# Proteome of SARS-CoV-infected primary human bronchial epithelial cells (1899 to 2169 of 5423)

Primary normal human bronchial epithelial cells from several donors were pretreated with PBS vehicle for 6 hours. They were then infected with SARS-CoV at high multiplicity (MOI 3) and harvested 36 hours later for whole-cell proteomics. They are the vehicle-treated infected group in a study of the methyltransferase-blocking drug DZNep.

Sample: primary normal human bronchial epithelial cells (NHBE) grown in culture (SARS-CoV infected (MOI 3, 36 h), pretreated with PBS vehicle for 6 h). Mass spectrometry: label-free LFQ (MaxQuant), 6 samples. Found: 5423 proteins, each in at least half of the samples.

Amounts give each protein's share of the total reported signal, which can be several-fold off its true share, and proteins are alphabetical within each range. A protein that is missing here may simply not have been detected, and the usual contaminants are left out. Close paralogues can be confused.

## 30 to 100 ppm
* ORF9b protein (9b) from Severe acute respiratory syndrome coronavirus 2
* AP2-associated protein kinase 1 (AAK1)
* L-aminoadipate-semialdehyde dehydrogenase-phosphopantetheinyl transferase (AASDHPPT)
* ATP-binding cassette sub-family F member 3 (ABCF3)
* Acetyl-CoA acetyltransferase, mitochondrial (ACAT1)
* Low molecular weight phosphotyrosine protein phosphatase (ACP1)
* Medium-chain acyl-CoA ligase ACSF2, mitochondrial (ACSF2)
* Long-chain-fatty-acid--CoA ligase 1 (ACSL1)
* Acetyl-coenzyme A synthetase, cytoplasmic (ACSS2)
* Actin-like protein 6A (ACTL6A)
* Actin-related protein 10 (ACTR10)
* Alpha-adducin (ADD1)
* Mitochondrial inner membrane m-AAA protease component AFG3L2 (AFG3L2)
* S-adenosylhomocysteine hydrolase-like protein 1 (AHCYL1)
* Aldo-keto reductase family 1 member B10 (AKR1B10)
* Polyunsaturated fatty acid lipoxygenase ALOX15B (ALOX15B)
* Rabankyrin-5 (ANKFY1)
* AP-3 complex subunit sigma-1 (AP3S1)
* Apolipoprotein L2 (APOL2)
* ADP-ribosylation factor 5 (ARF5)
* ADP-ribosylation factor GTPase-activating protein 1 (ARFGAP1)
* Rho GTPase-activating protein 5 (ARHGAP5)
* Rho guanine nucleotide exchange factor 16 (ARHGEF16)
* Rho guanine nucleotide exchange factor 37 (ARHGEF37)
* Rho guanine nucleotide exchange factor 7 (ARHGEF7)
* E3 ubiquitin-protein ligase ARIH1 (ARIH1)
* ADP-ribosylation factor-like protein 6-interacting protein 1 (ARL6IP1)
* Activating signal cointegrator 1 complex subunit 2 (ASCC2)
* Argininosuccinate lyase (ASL)
* Sodium/potassium-transporting ATPase subunit beta-3 (ATP1B3)
* ATP synthase peripheral stalk subunit d, mitochondrial (ATP5PD)
* Bromodomain adjacent to zinc finger domain protein 1A (BAZ1A)
* Ribosome biogenesis protein BRX1 homolog (BRIX1)
* BRO1 domain-containing protein BROX (BROX)
* Calmodulin-regulated spectrin-associated protein 3 (CAMSAP3)
* F-actin-uncapping protein LRRC16A (CARMIL1)
* Peripheral plasma membrane protein CASK (CASK)
* Caspase-1 (CASP1)
* Caspase-3 (CASP3)
* Chromobox protein homolog 3 (CBX3)
* Coiled-coil and C2 domain-containing protein 1A (CC2D1A)
* Coiled-coil domain-containing protein 22 (CCDC22)
* Coiled-coil domain-containing protein 93 (CCDC93)
* Coiled-coil domain-containing protein 9B (CCDC9B)
* CD109 antigen (CD109)
* Cadherin-13 (CDH13)
* Cyclin-dependent kinase inhibitor 2A (CDKN2A)
* Ceramide synthase 2 (CERS2)
* Cingulin (CGN)
* Chromodomain-helicase-DNA-binding protein 4 (CHD4)
* Choline/ethanolamine kinase (CHKB)
* Charged multivesicular body protein 4a (CHMP4A)
* Probable cytosolic iron-sulfur protein assembly protein CIAO1 (CIAO1)
* CLIP-associating protein 1 (CLASP1)
* CAP-Gly domain-containing linker protein 4 (CLIP4)
* ATP-dependent Clp protease proteolytic subunit, mitochondrial (CLPP)
* CCR4-NOT transcription complex subunit 1 (CNOT1)
* Collagen alpha-1(XII) chain (COL12A1)
* COP9 signalosome complex subunit 5 (COPS5)
* Cleavage and polyadenylation specificity factor subunit 6 (CPSF6)
* Casein kinase I isoform delta (CSNK1D)
* Cleavage stimulation factor subunit 1 (CSTF1)
* C-terminal-binding protein 2 (CTBP2)
* Cathepsin Z (CTSZ)
* Cullin-4B (CUL4B)
* CXXC motif containing zinc binding protein (CZIB)
* Death-associated protein kinase 3 (DAPK3)
* Triacylglycerol hydrolase DDHD2 (DDHD2)
* Pre-mRNA-splicing factor ATP-dependent RNA helicase DHX16 (DHX16)
* ATP-dependent RNA helicase DHX29 (DHX29)
* Disks large homolog 5 (DLG5)
* Disks large-associated protein 4 (DLGAP4)
* Dermokine (DMKN)
* DnaJ homolog subfamily C member 13 (DNAJC13)
* DnaJ homolog subfamily C member 8 (DNAJC8)
* Protein dpy-30 homolog (DPY30)
* Thymidylate kinase (DTYMK)
* Segment polarity protein dishevelled homolog DVL-1 (DVL1)
* Delta(3,5)-Delta(2,4)-dienoyl-CoA isomerase, mitochondrial (ECH1)
* Enoyl-CoA delta isomerase 1, mitochondrial (ECI1)
* Enhancer of mRNA-decapping protein 4 (EDC4)
* Eukaryotic translation initiation factor 4E-binding protein 1 (EIF4EBP1)
* Eukaryotic translation initiation factor 5 (EIF5)
* Endonuclease domain-containing 1 protein (ENDOD1)
* EGF domain-specific O-linked N-acetylglucosamine transferase (EOGT)
* Band 4.1-like protein 5 (EPB41L5)
* Endoplasmic reticulum aminopeptidase 2 (ERAP2)
* Erbin (ERBIN)
* Endoplasmic reticulum-Golgi intermediate compartment protein 3 (ERGIC3)
* Erlin-2 (ERLIN2)
* Exocyst complex component 3 (EXOC3)
* Oxaloacetate tautomerase FAHD2A, mitochondrial (FAHD2A/FAHD2B)
* Protein FAM83G (FAM83G)
* F-box/LRR-repeat protein 18 (FBXL18)
* NADPH:adrenodoxin oxidoreductase, mitochondrial (FDXR)
* FYVE, RhoGEF and PH domain-containing protein 4 (FGD4)
* Fibroblast growth factor-binding protein 1 (FGFBP1)
* Peptidyl-prolyl cis-trans isomerase FKBP5 (FKBP5)
* Ketosamine-3-kinase (FN3KRP)
* Protein furry homolog-like (FRYL)
* RNA-binding protein FXR2 (FXR2)
* Cyclin-G-associated kinase (GAK)
* Polypeptide N-acetylgalactosaminyltransferase 3 (GALNT3)
* Glutamine amidotransferase-like class 1 domain-containing protein 3, mitochondrial (GATD3)
* Glutamate--cysteine ligase regulatory subunit (GCLM)
* Very-long-chain (3R)-3-hydroxyacyl-CoA dehydratase 3 (HACD3)
* 3-hydroxyisobutyryl-CoA hydrolase, mitochondrial (HIBCH)
* High mobility group protein B2 (HMGB2)
* Heterochromatin protein 1-binding protein 3 (HP1BP3)
* Hydroxysteroid dehydrogenase-like protein 2 (HSDL2)
* Isocitrate dehydrogenase [NAD] subunit gamma, mitochondrial (IDH3G)
* Immunoglobulin-binding protein 1 (IGBP1)
* Interleukin-36 receptor antagonist protein (IL36RN)
* Interferon-stimulated gene 20 kDa protein (ISG20)
* IST1 homolog (IST1)
* E3 ubiquitin-protein ligase Itchy homolog (ITCH)
* Alpha-ketoglutarate dehydrogenase component 4 (KGD4)
* Kinesin-like protein KIF13B (KIF13B)
* Kallikrein-8 (KLK8)
* Importin subunit alpha-5 (KPNA1)
* Kynurenine--oxoglutarate transaminase 3 (KYAT3)
* Serine beta-lactamase-like protein LACTB, mitochondrial (LACTB)
* Endoribonuclease LACTB2 (LACTB2)
* Lysosomal acid lipase/cholesteryl ester hydrolase (LIPA)
* Protein LSM14 homolog A (LSM14A)
* Lysophospholipase-like protein 1 (LYPLAL1)
* Cell surface glycoprotein MUC18 (MCAM)
* Methylcrotonoyl-CoA carboxylase beta chain, mitochondrial (MCCC2)
* NAD-dependent malic enzyme, mitochondrial (ME2)
* Mitochondrial fission factor (MFF)
* Transport and Golgi organization protein 1 homolog (MIA3)
* Misshapen-like kinase 1 (MINK1)
* ER membrane protein complex subunit 5 (MMGT1)
* MMS19 nucleotide excision repair protein homolog (MMS19)
* MOB-like protein phocein (MOB4)
* Mannose-6-phosphate isomerase (MPI)
* Metastasis-associated protein MTA2 (MTA2)
* Microtubule cross-linking factor 1 (MTCL1)
* Monofunctional C1-tetrahydrofolate synthase, mitochondrial (MTHFD1L)
* Metaxin-1 (MTX1)
* Matrix-remodeling-associated protein 7 (MXRA7)
* Gamma-soluble NSF attachment protein (NAPG)
* Nicotinate phosphoribosyltransferase (NAPRT)
* Neuron navigator 1 (NAV1)
* SH2/SH3 adapter protein NCK1 (NCK1)
* NADH dehydrogenase [ubiquinone] 1 alpha subcomplex subunit 13 (NDUFA13)
* NADH dehydrogenase [ubiquinone] 1 alpha subcomplex subunit 5 (NDUFA5)
* NADH dehydrogenase [ubiquinone] 1 alpha subcomplex subunit 6 (NDUFA6)
* Nectin-4 (NECTIN4)
* NHL repeat-containing protein 2 (NHLRC2)
* Protein Niban 1 (NIBAN1)
* Protein NipSnap homolog 2 (NIPSNAP2)
* Neurolysin, mitochondrial (NLN)
* NAD(P) transhydrogenase, mitochondrial (NNT)
* Nucleolar and coiled-body phosphoprotein 1 (NOLC1)
* Acyl-coenzyme A diphosphatase NUDT19 (NUDT19)
* Nuclear pore complex protein Nup133 (NUP133)
* Nucleoporin Nup43 (NUP43)
* UDP-N-acetylglucosamine--peptide N-acetylglucosaminyltransferase 110 kDa subunit (OGT)
* OTU domain-containing protein 4 (OTUD4)
* Succinyl-CoA:3-ketoacid coenzyme A transferase 1, mitochondrial (OXCT1)
* 2',5'-phosphodiesterase 12 (PDE12)
* Protein pelota homolog (PELO)
* Peroxisomal biogenesis factor 19 (PEX19)
* Pirin (PIR)
* PITH domain-containing protein 1 (PITHD1)
* Urokinase plasminogen activator surface receptor (PLAUR)
* 1-phosphatidylinositol 4,5-bisphosphate phosphodiesterase gamma-1 (PLCG1)
* Pleckstrin homology domain-containing family A member 1 (PLEKHA1)
* Pyridoxal phosphate homeostasis protein (PLPBP)
* Pleiotropic regulator 1 (PLRG1)
* Mitochondrial-processing peptidase subunit beta (PMPCB)
* Patatin-like phospholipase domain-containing protein 6 (PNPLA6)
* Polyribonucleotide nucleotidyltransferase 1, mitochondrial (PNPT1)
* DNA-directed RNA polymerase II subunit RPB1 (POLR2A)
* Peptidyl-prolyl cis-trans isomerase-like 1 (PPIL1)
* Protein phosphatase methylesterase 1 (PPME1)
* Protein kinase C iota type (PRKCI)
* Proline and serine-rich protein 2 (PROSER2)
* U4/U6 small nuclear ribonucleoprotein Prp4 (PRPF4)
* Pre-mRNA-processing factor 6 (PRPF6)
* Ribose-phosphate pyrophosphokinase 1 (PRPS1)
* Exopolyphosphatase PRUNE1 (PRUNE1)
* Peptidyl-tRNA hydrolase 2, mitochondrial (PTRH2)
* Putative peptidyl-tRNA hydrolase PTRHD1 (PTRHD1)
* Transcriptional regulator protein Pur-beta (PURB)
* Poliovirus receptor (PVR)
* Ras-related protein Rab-38 (RAB38)
* Rab GTPase-activating protein 1 (RABGAP1)
* UV excision repair protein RAD23 homolog A (RAD23A)
* Ran-binding protein 3 (RANBP3)
* Ribonucleoprotein PTB-binding 1 (RAVER1)
* RNA-binding protein 12 (RBM12)
* RNA-binding protein 39 (RBM39)
* E3 ubiquitin-protein ligase RNF213 (RNF213)
* E3 ubiquitin-protein ligase RNF31 (RNF31)
* Rho-associated protein kinase 2 (ROCK2)
* Ras-related protein R-Ras2 (RRAS2)
* RRP12-like protein (RRP12)
* Ribosomal L1 domain-containing protein 1 (RSL1D1)
* SUMO-activating enzyme subunit 1 (SAE1)
* Sorting and assembly machinery component 50 homolog (SAMM50)
* Small COPII coat GTPase SAR1B (SAR1B)
* SAP domain-containing ribonucleoprotein (SARNP)
* Spliceosome associated factor 3, U4/U6 recycling protein (SART3)
* Syntenin-2 (SDCBP2)
* Stromal cell-derived factor 2 (SDF2)
* Stromal cell-derived factor 2-like protein 1 (SDF2L1)
* Succinate dehydrogenase [ubiquinone] iron-sulfur subunit, mitochondrial (SDHB)
* Protein sel-1 homolog 1 (SEL1L)
* Histone-lysine N-methyltransferase SETD7 (SETD7)
* Splicing factor 3B subunit 4 (SF3B4)
* SH3 and PX domain-containing protein 2A (SH3PXD2A)
* Protein Shroom2 (SHROOM2)
* Shootin-1 (SHTN1)
* Signal-induced proliferation-associated 1-like protein 1 (SIPA1L1)
* Solute carrier family 35 member F6 (SLC35F6)
* Choline transporter-like protein 2 (SLC44A2)
* Sodium/hydrogen exchanger 1 (SLC9A1)
* SWI/SNF-related matrix-associated actin-dependent regulator of chromatin subfamily A member 5 (SMARCA5)
* SWI/SNF complex subunit SMARCC1 (SMARCC1)
* Alpha-synuclein (SNCA)
* U2 small nuclear ribonucleoprotein A' (SNRPA1)
* Small nuclear ribonucleoprotein-associated proteins B and B' (SNRPB/SNRPN)
* U1 small nuclear ribonucleoprotein C (SNRPC)
* NHP2-like protein 1 (SNU13)
* Sorting nexin-18 (SNX18)
* Vinexin (SORBS3)
* Mitochondrial inner membrane m-AAA protease component paraplegin (SPG7)
* Squalene monooxygenase (SQLE)
* Serine/arginine-rich splicing factor 10 (SRSF10)
* Serine/arginine-rich splicing factor 11 (SRSF11)
* FACT complex subunit SSRP1 (SSRP1)
* Suppressor of tumorigenicity 14 protein (ST14)
* Serine/threonine-protein kinase 11-interacting protein (STK11IP)
* Striatin-4 (STRN4)
* Syntaxin-4 (STX4)
* Syntaxin-binding protein 1 (STXBP1)
* Small ubiquitin-related modifier 1 (SUMO1)
* Serine/threonine-protein kinase TAO1 (TAOK1)
* Tapasin (TAPBP)
* TBC1 domain family member 22A (TBC1D22A)
* Tubulin-specific chaperone D (TBCD)
* Fructose-2,6-bisphosphatase TIGAR (TIGAR)
* Transmembrane protein 205 (TMEM205)
* Transmembrane protein 33 (TMEM33)
* Protein disulfide-isomerase TMX3 (TMX3)
* Transportin-3 (TNPO3)
* Torsin-1B (TOR1B)
* TP53-binding protein 1 (TP53BP1)
* Tumor protein D52 (TPD52)
* E3 ubiquitin-protein ligase TRIM21 (TRIM21)
* E3 ubiquitin-protein ligase TRIP12 (TRIP12)
* Multifunctional methyltransferase subunit TRM112-like protein (TRMT112)
* TSC22 domain family protein 2 (TSC22D2)
* NEDD8-activating enzyme E1 catalytic subunit (UBA3)
* (E3-independent) E2 ubiquitin-conjugating enzyme (UBE2O)
* Nucleolar transcription factor 1 (UBTF)
* Ubiquitin-fold modifier 1 (UFM1)
* Cytochrome b-c1 complex subunit 7 (UQCRB)
* Ubiquitin carboxyl-terminal hydrolase 10 (USP10)
* Ubiquitin carboxyl-terminal hydrolase 24 (USP24)
* Guanine nucleotide exchange factor VAV2 (VAV2)
* Vacuolar protein sorting-associated protein 45 (VPS45)
* Vacuolar protein sorting-associated protein VTA1 homolog (VTA1)
* WASH complex subunit 5 (WASHC5)
* WD repeat-containing protein 18 (WDR18)
* WD repeat-containing protein 26 (WDR26)
* Zinc finger CCCH domain-containing protein 11A (ZC3H11A)
* mRNA decay activator protein ZFP36L1 (ZFP36L1)
* mRNA decay activator protein ZFP36L2 (ZFP36L2)